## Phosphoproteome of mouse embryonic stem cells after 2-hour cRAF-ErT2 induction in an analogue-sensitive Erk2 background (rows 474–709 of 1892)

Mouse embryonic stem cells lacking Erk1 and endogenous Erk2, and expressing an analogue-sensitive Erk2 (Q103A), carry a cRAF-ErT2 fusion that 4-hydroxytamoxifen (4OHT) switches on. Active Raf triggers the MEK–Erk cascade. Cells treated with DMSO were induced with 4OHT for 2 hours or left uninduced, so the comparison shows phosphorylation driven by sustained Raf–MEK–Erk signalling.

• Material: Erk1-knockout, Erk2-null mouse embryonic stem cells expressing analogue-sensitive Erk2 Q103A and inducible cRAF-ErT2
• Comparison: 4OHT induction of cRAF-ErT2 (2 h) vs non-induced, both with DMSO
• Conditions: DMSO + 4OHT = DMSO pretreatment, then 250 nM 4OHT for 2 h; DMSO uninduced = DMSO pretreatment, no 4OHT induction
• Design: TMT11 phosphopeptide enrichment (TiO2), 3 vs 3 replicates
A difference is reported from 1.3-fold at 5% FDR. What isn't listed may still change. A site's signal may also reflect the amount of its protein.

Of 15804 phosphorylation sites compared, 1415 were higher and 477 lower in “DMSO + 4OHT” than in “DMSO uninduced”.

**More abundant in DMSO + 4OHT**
Zc3h11a S741 (Zinc finger CCCH domain-containing protein 11A) [Q6NZF1]: 3.2-fold, 3/3 agree; Spen S1283 (Msx2-interacting protein) [Q62504]: 3.2-fold, 3/3 agree; Nab2 S171 (NGFI-A-binding protein 2) [Q61127]: 3.2-fold, 3/3 agree; Rhbdf2 S60 (Inactive rhomboid protein 2) [Q80WQ6]: 3.2-fold, 3/3 agree; Pitrm1 S964 (Presequence protease, mitochondrial) [Q8K411]: 3.2-fold, 3/3 agree; Nopchap1 S66 (NOP protein chaperone 1) [Q9CX66]: 3.2-fold, 3/3 agree; IQGAP2 S16 (Ras GTPase-activating-like protein IQGAP2) [Q13576]: 3.2-fold, 3/3 agree; Iws1 S667 (Protein IWS1 homolog) [Q8C1D8]: 3.2-fold, 3/3 agree; Rps6ka1 S369 (Ribosomal protein S6 kinase alpha-1) [P18653]: 3.2-fold, 3/3 agree; Adat2 T10 (tRNA-specific adenosine deaminase 2) [Q6P6J0]: 3.2-fold, 3/3 agree; Ppp1r18 S224 (Phostensin) [Q8BQ30]: 3.2-fold, 3/3 agree; Gtse1 T76 (G2 and S phase-expressed protein 1) [Q8R080]: 3.2-fold, 3/3 agree; Ppp1r12a S507 (Protein phosphatase 1 regulatory subunit 12A) [Q9DBR7]: 3.2-fold, 3/3 agree; Mcf2 S667 [A2AEU1]: 3.2-fold, 3/3 agree; Map1b S339 (Microtubule-associated protein 1B) [P14873]: 3.2-fold, 3/3 agree; Ugdh T474 (UDP-glucose 6-dehydrogenase) [O70475]: 3.2-fold, 3/3 agree; Smg7 S533 (Nonsense-mediated mRNA decay factor SMG7) [Q5RJH6]: 3.2-fold, 3/3 agree; Hspa4 T540 (Heat shock 70 kDa protein 4) [Q61316]: 3.1-fold, 3/3 agree; Akap12 S890 (A-kinase anchor protein 12) [Q9WTQ5]: 3.1-fold, 3/3 agree; KIF3A S687 (Kinesin-like protein KIF3A) [Q9Y496]: 3.1-fold, 3/3 agree; Clcc1 S429 (Chloride channel CLIC-like protein 1) [Q99LI2]: 3.1-fold, 3/3 agree; Bod1l S1071 (Biorientation of chromosomes in cell division protein 1-like 1) [E9Q6J5]: 3.1-fold, 3/3 agree; Nop9 S632 (Nucleolar protein 9) [Q8BMC4]: 3.1-fold, 3/3 agree; RPS6 S235 (Small ribosomal subunit protein eS6) [P62753]: 3.1-fold, 3/3 agree; Cbx5 S93 (Chromobox protein homolog 5) [Q61686]: 3.1-fold, 3/3 agree; Ncbp1 S22 (Nuclear cap-binding protein subunit 1) [Q3UYV9]: 3.1-fold, 3/3 agree; Aspscr1 T278 (Tether containing UBX domain for GLUT4) [Q8VBT9]: 3.1-fold, 3/3 agree.
Arid3a S339 (AT-rich interactive domain-containing protein 3A) [Q62431]: 3.1-fold, 3/3 agree; Hyls1 S305 (Centriolar and ciliogenesis-associated protein HYLS1) [Q9CXX0]: 3.1-fold, 3/3 agree; Camsap3 S362 (Calmodulin-regulated spectrin-associated protein 3) [Q80VC9]: 3.1-fold, 3/3 agree; Dmtn S159 (Dematin) [Q9WV69]: 3.1-fold, 3/3 agree; Elac2 S732 (Zinc phosphodiesterase ELAC protein 2) [Q80Y81]: 3.1-fold, 3/3 agree; Map1b S1793 (Microtubule-associated protein 1B) [P14873]: 3.1-fold, 3/3 agree; Mapre1 S155 (Microtubule-associated protein RP/EB family member 1) [Q61166]: 3.1-fold, 3/3 agree; Zc3h11a S740 (Zinc finger CCCH domain-containing protein 11A) [Q6NZF1]: 3-fold, 3/3 agree; Ranbp2 T2342 (E3 SUMO-protein ligase RanBP2) [Q9ERU9]: 3-fold, 3/3 agree; Gtse1 S66 (G2 and S phase-expressed protein 1) [Q8R080]: 3-fold, 3/3 agree; Ahnak S136 (AHNAK nucleoprotein) [E9Q616]: 3-fold, 3/3 agree; Aspm S373 (Abnormal spindle-like microcephaly-associated protein homolog) [Q8CJ27]: 3-fold, 3/3 agree; Ranbp2 T1526 (E3 SUMO-protein ligase RanBP2) [Q9ERU9]: 3-fold, 3/3 agree; Zmynd8 S421 (Zinc finger, MYND-type containing 8) [A2A484]: 3-fold, 3/3 agree; Mdc1 S157 (Mediator of DNA damage checkpoint protein 1) [Q5PSV9]: 3-fold, 3/3 agree; Ncbp1 S7 (Nuclear cap-binding protein subunit 1) [Q3UYV9]: 3-fold, 3/3 agree; Cast T467 (Calpastatin) [P51125]: 3-fold, 3/3 agree; Eme1 S7 (Structure-specific endonuclease subunit EME1) [Q8BJW7]: 3-fold, 3/3 agree; Rtkn2 S564 (Rhotekin-2) [Q14B46]: 3-fold, 3/3 agree; Pitpnc1 T278 (Cytoplasmic phosphatidylinositol transfer protein 1) [Q8K4R4]: 3-fold, 3/3 agree; Spc24 S181 (Kinetochore protein Spc24) [Q9D083]: 3-fold, 3/3 agree; Pdap1 S178 (28 kDa heat- and acid-stable phosphoprotein) [Q3UHX2]: 3-fold, 3/3 agree; Raf1 S29 (RAF proto-oncogene serine/threonine-protein kinase) [Q99N57]: 2.9-fold, 3/3 agree; Ahnak S5553 (AHNAK nucleoprotein) [E9Q616]: 2.9-fold, 3/3 agree; Ccnb1 S53 (G2/mitotic-specific cyclin-B1) [P24860]: 2.9-fold, 3/3 agree; Srrm1 T414 (Serine/arginine repetitive matrix protein 1) [Q52KI8]: 2.9-fold, 3/3 agree; Bub1 S447 (Mitotic checkpoint serine/threonine-protein kinase BUB1) [O08901]: 2.9-fold, 3/3 agree.
Hectd1 S1392 (E3 ubiquitin-protein ligase HECTD1) [Q69ZR2]: 2.9-fold, 3/3 agree; Shroom3 S1161 (Protein Shroom3) [Q9QXN0]: 2.9-fold, 3/3 agree; YME1L1 S220 (ATP-dependent zinc metalloprotease YME1L1) [Q96TA2]: 2.9-fold, 3/3 agree; Mrtfb S225 (Myocardin-related transcription factor B) [P59759]: 2.9-fold, 3/3 agree; Otud5 S426 (OTU domain-containing protein 5) [Q3U2S4]: 2.9-fold, 3/3 agree; Bicra S1089 (BRD4-interacting chromatin-remodeling complex-associated protein) [F8VPZ9]: 2.9-fold, 3/3 agree; Sh3bp1 S677 (SH3 domain-binding protein 1) [P55194]: 2.9-fold, 3/3 agree; Cmtr1 S27 (Cap-specific mRNA (nucleoside-2'-O-)-methyltransferase 1) [Q9DBC3]: 2.9-fold, 3/3 agree; Gtse1 S493 (G2 and S phase-expressed protein 1) [Q8R080]: 2.9-fold, 3/3 agree; Hic2 S166 (Hypermethylated in cancer 2 protein) [Q9JLZ6]: 2.9-fold, 3/3 agree; ATRX S84 (Transcriptional regulator ATRX) [P46100]: 2.9-fold, 3/3 agree; Rtn4 S167 (Reticulon-4) [Q99P72]: 2.9-fold, 3/3 agree; Ticrr S1763 (Treslin) [Q8BQ33]: 2.9-fold, 3/3 agree; Afdn S1719 (Afadin) [Q9QZQ1]: 2.9-fold, 3/3 agree; Macf1 T6928 (Microtubule-actin cross-linking factor 1, isoforms 1/2/3/4) [Q9QXZ0]: 2.9-fold, 3/3 agree; Tfcp2l1 S146 (Transcription factor CP2-like protein 1) [Q3UNW5]: 2.9-fold, 3/3 agree; Med12 S1260 (Mediator of RNA polymerase II transcription subunit 12) [A2AGH6]: 2.9-fold, 3/3 agree; Frmd4a S699 (FERM domain-containing protein 4A) [Q8BIE6]: 2.9-fold, 3/3 agree; Tacc2 T516 (Transforming acidic coiled-coil-containing protein 2) [Q9JJG0]: 2.9-fold, 3/3 agree; Aspscr1 S284 (Tether containing UBX domain for GLUT4) [Q8VBT9]: 2.9-fold, 3/3 agree; Fkbp15 S14 (FK506-binding protein 15) [Q6P9Q6]: 2.9-fold, 3/3 agree; Igf2r S2476 (Cation-independent mannose-6-phosphate receptor) [Q07113]: 2.9-fold, 3/3 agree; Zzef1 T1477 (Zinc finger ZZ-type and EF-hand domain-containing protein 1) [Q5SSH7]: 2.9-fold, 3/3 agree; Dicer1 S1466 (Endoribonuclease Dicer) [Q8R418]: 2.9-fold, 3/3 agree; Svil S1181 (Supervillin) [Q8K4L3]: 2.9-fold, 3/3 agree; Arhgap35 S591 (Rho GTPase-activating protein 35) [Q91YM2]: 2.9-fold, 3/3 agree; Map1b T1784 (Microtubule-associated protein 1B) [P14873]: 2.9-fold, 3/3 agree.
Tnks1bp1 S976 (182 kDa tankyrase-1-binding protein) [P58871]: 2.8-fold, 3/3 agree; Eme1 S15 (Structure-specific endonuclease subunit EME1) [Q8BJW7]: 2.8-fold, 3/3 agree; Tp53bp1 S1631 (TP53-binding protein 1) [P70399]: 2.8-fold, 3/3 agree; Nab2 S162 (NGFI-A-binding protein 2) [Q61127]: 2.8-fold, 3/3 agree; Tubgcp3 T214 (Gamma-tubulin complex component 3) [P58854]: 2.8-fold, 3/3 agree; Cenpu S182 (Centromere protein U) [Q8C4M7]: 2.8-fold, 3/3 agree; Sub1 S55 (Activated RNA polymerase II transcriptional coactivator p15) [P11031]: 2.8-fold, 3/3 agree; Epha1 S907 (Ephrin type-A receptor 1) [Q60750]: 2.8-fold, 3/3 agree; Tjap1 S523 (Tight junction-associated protein 1) [Q9DCD5]: 2.8-fold, 3/3 agree; Gon4l S424 (GON-4-like protein) [Q9DB00]: 2.8-fold, 3/3 agree; Mdh1 S333 (Malate dehydrogenase, cytoplasmic) [P14152]: 2.8-fold, 3/3 agree; Raf1 S289 (RAF proto-oncogene serine/threonine-protein kinase) [Q99N57]: 2.8-fold, 3/3 agree; Irf2bpl S644 (Probable E3 ubiquitin-protein ligase IRF2BPL) [Q8K3X4]: 2.8-fold, 3/3 agree; Ncapd2 S1320 (Condensin complex subunit 1) [Q8K2Z4]: 2.8-fold, 3/3 agree; Phka2 S735 (Phosphorylase b kinase regulatory subunit alpha, liver isoform) [Q8BWJ3]: 2.8-fold, 3/3 agree; MYCBP2 S3478 (E3 ubiquitin-protein ligase MYCBP2) [O75592]: 2.8-fold, 3/3 agree; Fubp3 T350 (Far upstream element (FUSE) binding protein 3) [Q3TIX6]: 2.8-fold, 3/3 agree; Atxn2l T505 (Ataxin-2-like protein) [Q7TQH0]: 2.8-fold, 3/3 agree; Arid3b S309 (AT-rich interactive domain-containing protein 3B) [Q9Z1N7]: 2.8-fold, 3/3 agree; Srrm1 T666 (Serine/arginine repetitive matrix protein 1) [Q52KI8]: 2.8-fold, 3/3 agree; Rnf17 S381 (RING finger protein 17) [Q99MV7]: 2.8-fold, 3/3 agree; Raf1 S301 (RAF proto-oncogene serine/threonine-protein kinase) [Q99N57]: 2.8-fold, 3/3 agree; Nop56 S554 (Nucleolar protein 56) [Q9D6Z1]: 2.8-fold, 3/3 agree; Lmtk2 S781 (Serine/threonine-protein kinase LMTK2) [Q3TYD6]: 2.8-fold, 3/3 agree; Tpi1 S80 (Triosephosphate isomerase) [P17751]: 2.8-fold, 3/3 agree; Golga4 S41 (Golgin subfamily A member 4) [Q91VW5]: 2.8-fold, 3/3 agree; Kdm5a S223 (Lysine-specific demethylase 5A) [Q3UXZ9]: 2.8-fold, 3/3 agree.
Larp1 T1048 (La-related protein 1) [Q6ZQ58]: 2.7-fold, 3/3 agree; CHD1 S1040 (Chromodomain-helicase-DNA-binding protein 1) [O14646]: 2.7-fold, 3/3 agree; Svil S419 (Supervillin) [Q8K4L3]: 2.7-fold, 3/3 agree; Gtse1 S68 (G2 and S phase-expressed protein 1) [Q8R080]: 2.7-fold, 3/3 agree; EPB41L1 S540 (Band 4.1-like protein 1) [Q9H4G0]: 2.7-fold, 3/3 agree; Dtl S484 (Denticleless protein homolog) [Q3TLR7]: 2.7-fold, 3/3 agree; Ndc80 S5 (Kinetochore protein NDC80 homolog) [Q9D0F1]: 2.7-fold, 3/3 agree; LRCH3 S352 (DISP complex protein LRCH3) [Q96II8]: 2.7-fold, 3/3 agree; Fgd1 S135 and/or S149 (FYVE, RhoGEF and PH domain-containing protein 1) [P52734]: 2.7-fold, 3/3 agree; Cmtr1 S28 (Cap-specific mRNA (nucleoside-2'-O-)-methyltransferase 1) [Q9DBC3]: 2.7-fold, 3/3 agree.

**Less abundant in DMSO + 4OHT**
SRSF10 S253 (Serine/arginine-rich splicing factor 10) [O75494]: 1.6-fold, 3/3 agree; Rbmxl1 T163 (RNA binding motif protein, X-linked-like-1) [Q91VM5]: 1.6-fold, 3/3 agree; Kdm3b T559 (Lysine-specific demethylase 3B) [Q6ZPY7]: 1.6-fold, 3/3 agree; Bod1l S2898 (Biorientation of chromosomes in cell division protein 1-like 1) [E9Q6J5]: 1.6-fold, 3/3 agree; Lmnb1 S409 (Lamin-B1) [P14733]: 1.6-fold, 3/3 agree; Trim28 T97 (Transcription intermediary factor 1-beta) [Q62318]: 1.6-fold, 3/3 agree; Lmnb1 S407 (Lamin-B1) [P14733]: 1.6-fold, 3/3 agree; Dlg5 S1254 (Disks large homolog 5) [E9Q9R9]: 1.6-fold, 3/3 agree; Pbx2 S330 (Pre-B-cell leukemia transcription factor 2) [O35984]: 1.6-fold, 3/3 agree; Irf2bp2 S440 (Interferon regulatory factor 2-binding protein 2) [E9Q1P8]: 1.6-fold, 3/3 agree; Mapt T695 (Microtubule-associated protein tau) [P10637]: 1.6-fold, 3/3 agree; Hdac4/Hdac9/Hdac5 S264 and/or S265 (Histone deacetylase 4) [Q6NZM9]: 1.6-fold, 3/3 agree; Znf106 T978 (Zinc finger protein 106) [O88466]: 1.6-fold, 3/3 agree; Champ1 S497 (Chromosome alignment-maintaining phosphoprotein 1) [Q8K327]: 1.6-fold, 3/3 agree; Ints1 T83 (Integrator complex subunit 1) [Q6P4S8]: 1.6-fold, 3/3 agree; Lsm11 S18 (U7 snRNA-associated Sm-like protein LSm11) [Q8BUV6]: 1.6-fold, 3/3 agree; Prrc2c S1541 (Protein PRRC2C) [Q3TLH4]: 1.6-fold, 3/3 agree; Wdr76 S195 (WD repeat-containing protein 76) [A6PWY4]: 1.6-fold, 3/3 agree; Srrm2 S1434 (Serine/arginine repetitive matrix protein 2) [Q8BTI8]: 1.6-fold, 3/3 agree; Slain2 S358 (SLAIN motif-containing protein 2) [Q8CI08]: 1.6-fold, 3/3 agree; Vrk3 T104 (Serine/threonine-protein kinase VRK3) [Q8K3G5]: 1.6-fold, 3/3 agree; Tlk1 S77 (Serine/threonine-protein kinase tousled-like 1) [Q8C0V0]: 1.6-fold, 3/3 agree; Ranbp2 S2076 (E3 SUMO-protein ligase RanBP2) [Q9ERU9]: 1.6-fold, 3/3 agree; Pcyt1b S360 (Choline-phosphate cytidylyltransferase B) [Q811Q9]: 1.6-fold, 3/3 agree.
Bag3 S274 (BAG family molecular chaperone regulator 3) [Q9JLV1]: 1.6-fold, 3/3 agree; Aff1 S183 (AF4/FMR2 family member 1) [O88573]: 1.6-fold, 3/3 agree; Rbm15 S126 (RNA-binding protein 15) [Q0VBL3]: 1.6-fold, 3/3 agree; Hnrnpm S574 (Heterogeneous nuclear ribonucleoprotein M) [Q9D0E1]: 1.6-fold, 3/3 agree; Rbl1 S970 (Retinoblastoma-like protein 1) [Q64701]: 1.6-fold, 3/3 agree; TRA2B/SRSF1/TRA2A/… S280 (Transformer-2 protein homolog beta) [P62995]: 1.6-fold, 3/3 agree; Ncoa1 S570 (Nuclear receptor coactivator 1) [P70365]: 1.6-fold, 3/3 agree; Crebbp S2064 (Histone lysine acetyltransferase CREBBP) [P45481]: 1.6-fold, 3/3 agree; ZNF740 S44 (Zinc finger protein 740) [Q8NDX6]: 1.6-fold, 3/3 agree; HNRNPK S284 (Heterogeneous nuclear ribonucleoprotein K) [P61978]: 1.5-fold, 3/3 agree; Atrx S801 (Transcriptional regulator ATRX) [Q61687]: 1.5-fold, 3/3 agree; Thrap3 S55 (Thyroid hormone receptor-associated protein 3) [Q569Z6]: 1.5-fold, 3/3 agree; Fbxo5 S13 (F-box only protein 5) [Q7TSG3]: 1.5-fold, 3/3 agree; Mis18bp1 S560 (Mis18-binding protein 1) [Q80WQ8]: 1.5-fold, 3/3 agree; Gas2l1 S292 (GAS2-like protein 1) [Q8JZP9]: 1.5-fold, 3/3 agree; Bclaf1 S229 (Bcl-2-associated transcription factor 1) [Q8K019]: 1.5-fold, 3/3 agree; Srrm2 S1864 (Serine/arginine repetitive matrix protein 2) [Q8BTI8]: 1.5-fold, 3/3 agree; Nap1l4 Y55 (Nucleosome assembly protein 1-like 4) [Q78ZA7]: 1.5-fold, 3/3 agree; Nup133 S58 (Nuclear pore complex protein Nup133) [Q8R0G9]: 1.5-fold, 3/3 agree; Hnrnpab S260 (Heterogeneous nuclear ribonucleoprotein A/B) [Q99020]: 1.5-fold, 3/3 agree; Nfx1 T128 (Transcriptional repressor NF-X1) [B1AY10]: 1.5-fold, 3/3 agree; Prr14 S123 (Proline-rich protein 14) [Q7TPN9]: 1.5-fold, 3/3 agree; Lima1 S15 (LIM domain and actin-binding protein 1) [Q9ERG0]: 1.5-fold, 3/3 agree; Phrf1 S622 (PHD and RING finger domain-containing protein 1) [A6H619]: 1.5-fold, 3/3 agree.
Osbpl10 S32 (Oxysterol-binding protein-related protein 10) [S4R1M9]: 1.5-fold, 3/3 agree; Map4k4 S625 (Mitogen-activated protein kinase kinase kinase kinase 4) [P97820]: 1.5-fold, 3/3 agree; Nufip2 S113 (FMR1-interacting protein NUFIP2) [Q5F2E7]: 1.5-fold, 3/3 agree; Synj1 S1175 (Synaptojanin-1) [Q8CHC4]: 1.5-fold, 3/3 agree; Srrm2 S1866 (Serine/arginine repetitive matrix protein 2) [Q8BTI8]: 1.5-fold, 3/3 agree; Rusc2 S557 (AP-4 complex accessory subunit RUSC2) [Q80U22]: 1.5-fold, 3/3 agree; Sall4 S802 (Sal-like protein 4) [Q8BX22]: 1.5-fold, 3/3 agree; Brca1 S343 (Breast cancer type 1 susceptibility protein homolog) [P48754]: 1.5-fold, 3/3 agree; Golph3l S23 (Golgi phosphoprotein 3-like) [Q8R088]: 1.5-fold, 3/3 agree; Ripk2 S412 (Receptor-interacting serine/threonine-protein kinase 2) [P58801]: 1.5-fold, 3/3 agree; Smg9 S53 (Nonsense-mediated mRNA decay factor SMG9) [Q9DB90]: 1.5-fold, 3/3 agree; Rarg S437 (Retinoic acid receptor gamma) [P18911]: 1.5-fold, 3/3 agree; Dennd5a S1096 (DENN domain-containing protein 5A) [Q6PAL8]: 1.5-fold, 3/3 agree; Meak7 S438 (MTOR-associated protein MEAK7) [Q8K0P3]: 1.5-fold, 3/3 agree; Dtna S645 (Dystrobrevin alpha) [Q9D2N4]: 1.5-fold, 3/3 agree; Ptpn21 S577 (Tyrosine-protein phosphatase non-receptor type 21) [Q62136]: 1.5-fold, 3/3 agree; Sap130 S683 (Histone deacetylase complex subunit SAP130) [Q8BIH0]: 1.5-fold, 3/3 agree; Znf652 S57 (Zinc finger protein 652) [Q5DU09]: 1.5-fold, 3/3 agree; Ints12 S127 (Integrator complex subunit 12) [Q9D168]: 1.5-fold, 3/3 agree; Akap1 S104 (A-kinase anchor protein 1, mitochondrial) [O08715]: 1.5-fold, 3/3 agree; Zc3hc1 S334 (Zinc finger C3HC-type protein 1) [Q80YV2]: 1.5-fold, 3/3 agree; Bag3 S179 (BAG family molecular chaperone regulator 3) [Q9JLV1]: 1.5-fold, 3/3 agree; Kank4 S144 (KN motif and ankyrin repeat domain-containing protein 4) [Q6P9J5]: 1.5-fold, 3/3 agree; Rbmxl1/Rbmx S325 (RNA binding motif protein, X-linked-like-1) [Q91VM5]: 1.5-fold, 3/3 agree.
S1pr2 S332 (Sphingosine 1-phosphate receptor 2) [P52592]: 1.5-fold, 3/3 agree; Srrm2 S1650 (Serine/arginine repetitive matrix protein 2) [Q8BTI8]: 1.5-fold, 3/3 agree; Mapt S692 (Microtubule-associated protein tau) [P10637]: 1.5-fold, 3/3 agree; Apex1 S18 (DNA repair nuclease/redox regulator APEX1) [P28352]: 1.5-fold, 3/3 agree; Phf3 S394 (PHD finger protein 3) [B2RQG2]: 1.5-fold, 3/3 agree; Dcp1a S545 (mRNA-decapping enzyme 1A) [Q91YD3]: 1.5-fold, 3/3 agree; Plcb4 S890 (Phosphoinositide phospholipase C) [Q91UZ1]: 1.5-fold, 3/3 agree; Ostf1 S214 (Osteoclast-stimulating factor 1) [Q62422]: 1.5-fold, 3/3 agree; Eif4g1 S1149 (Eukaryotic translation initiation factor 4 gamma 1) [Q6NZJ6]: 1.5-fold, 3/3 agree; Pou2f1 T277 (POU domain, class 2, transcription factor 1) [P25425]: 1.5-fold, 3/3 agree; Tmpo T159 (Lamina-associated polypeptide 2, isoforms alpha/zeta) [Q61033]: 1.5-fold, 3/3 agree; Alkbh5 S375 (RNA demethylase ALKBH5) [Q3TSG4]: 1.5-fold, 3/3 agree; Tmem184b S384 (Transmembrane protein 184B) [Q8BG09]: 1.5-fold, 3/3 agree; Mis18bp1 T557 (Mis18-binding protein 1) [Q80WQ8]: 1.5-fold, 3/3 agree; U2surp T919 (U2 snRNP-associated SURP motif-containing protein) [Q6NV83]: 1.5-fold, 3/3 agree; Kmt2d T3127 (Histone-lysine N-methyltransferase 2D) [Q6PDK2]: 1.5-fold, 3/3 agree; Q8K2W9 S286 (Uncharacterized protein C14orf93 homolog): 1.5-fold, 3/3 agree; Bptf S1233 (Bromodomain PHD finger transcription factor) [A2A654]: 1.5-fold, 3/3 agree; Dido1 S1016 (Death-inducer obliterator 1) [Q8C9B9]: 1.5-fold, 3/3 agree; Map7d1 S401 (MAP7 domain-containing protein 1) [A2AJI0]: 1.5-fold, 3/3 agree; Cdyl2 S111 (Chromodomain Y-like protein 2) [Q9D5D8]: 1.5-fold, 3/3 agree; Rybp S123 (RING1 and YY1-binding protein) [Q8CCI5]: 1.5-fold, 3/3 agree; Cdkn2aip S168 (CDKN2A-interacting protein) [Q8BI72]: 1.5-fold, 3/3 agree; Ep300 S500 (Histone acetyltransferase p300) [B2RWS6]: 1.5-fold, 3/3 agree.
Ybx1 S165 (Y-box-binding protein 1) [P62960]: 1.5-fold, 3/3 agree; Bod1l S2897 (Biorientation of chromosomes in cell division protein 1-like 1) [E9Q6J5]: 1.5-fold, 3/3 agree; Ctr9 S1039 and/or S1041 (RNA polymerase-associated protein CTR9 homolog) [Q62018]: 1.5-fold, 3/3 agree; MAP2K6 T28 (Dual specificity mitogen-activated protein kinase kinase 6) [P52564]: 1.5-fold, 3/3 agree; RAB7A S72 (Ras-related protein Rab-7a) [P51149]: 1.5-fold, 3/3 agree; Hook1 S727 (Protein Hook homolog 1) [Q8BIL5]: 1.5-fold, 3/3 agree; Lmnb2 S408 (Lamin-B2) [P21619]: 1.5-fold, 3/3 agree; Znf638 S486 and/or S488 (Zinc finger protein 638) [Q61464]: 1.5-fold, 3/3 agree; Chd8 S555 (Chromodomain-helicase-DNA-binding protein 8) [Q09XV5]: 1.5-fold, 3/3 agree; Tspyl1 S51 (Testis-specific Y-encoded-like protein 1) [O88852]: 1.5-fold, 3/3 agree; Bcar3 S365 (Breast cancer anti-estrogen resistance protein 3 homolog) [Q9QZK2]: 1.5-fold, 3/3 agree; Ints12 S126 (Integrator complex subunit 12) [Q9D168]: 1.5-fold, 3/3 agree; Mga S283 (MAX gene-associated protein) [A2AWL7]: 1.5-fold, 3/3 agree; Fmr1 T462 (Fragile X messenger ribonucleoprotein 1) [P35922]: 1.5-fold, 3/3 agree; Pcyt1b S362 (Choline-phosphate cytidylyltransferase B) [Q811Q9]: 1.5-fold, 3/3 agree; Tle1 S284 (Transducin-like enhancer protein 1) [Q62440]: 1.5-fold, 3/3 agree; Slx4 S875 (Structure-specific endonuclease subunit SLX4) [Q6P1D7]: 1.5-fold, 3/3 agree; Irf2bp2 S446 (Interferon regulatory factor 2-binding protein 2) [E9Q1P8]: 1.5-fold, 3/3 agree; Dennd2b S32 (DENN domain-containing protein 2B) [Q924W7]: 1.5-fold, 3/3 agree; Map1b S1395 (Microtubule-associated protein 1B) [P14873]: 1.5-fold, 3/3 agree; Srrm2 S1411 (Serine/arginine repetitive matrix protein 2) [Q8BTI8]: 1.5-fold, 3/3 agree; Hck Y50 (Tyrosine-protein kinase HCK) [P08103]: 1.5-fold, 3/3 agree.